**Chlorocebus sabaeus CMAS (Cytidine monophosphate N-acetylneuraminic acid synthetase)**

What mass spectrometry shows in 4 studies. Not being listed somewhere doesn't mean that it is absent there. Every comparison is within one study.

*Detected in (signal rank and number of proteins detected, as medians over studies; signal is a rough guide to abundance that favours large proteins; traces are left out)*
COS-7 cells [rank 2000 of 7900 (1 study)]
Vero E6 cells [rank 3400 of 6100 (1 study)]
Vero E6 cells (Chlorocebus sabaeus with Severe acute respiratory syndrome coronavirus 2) [rank 3000 of 4400 (3 studies, 1500 to 3400)]